## tRNA-dihydrouridine(20/20a) synthase (dusA) in Pseudomonas putida

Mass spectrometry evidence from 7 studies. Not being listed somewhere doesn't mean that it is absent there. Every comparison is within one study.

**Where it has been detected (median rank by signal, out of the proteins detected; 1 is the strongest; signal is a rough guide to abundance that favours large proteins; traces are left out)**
cultured cells — rank 1300 of 2000 (7 studies, 1200 to 1700)

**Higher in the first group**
isoprenol vs no isoprenol — Pseudomonas putida KT2440 strain HGL0640 cultured in M9 glucose medium — 1.8-fold (n=3)

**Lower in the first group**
CRISPRi PP_0368+PP_0528+PP_0812 vs control strain — Pseudomonas putida KT2440 CRISPRi strains engineered for isoprenol production — 4.3-fold (n=3)
CRISPRi PP_0751+PP_4191 vs control strain — Pseudomonas putida KT2440 CRISPRi strains engineered for isoprenol production — 3-fold (n=3)
CRISPRi PP_0814+PP_0815+PP_1506 vs control strain — Pseudomonas putida KT2440 CRISPRi strains engineered for isoprenol production — 1.9-fold (n=3)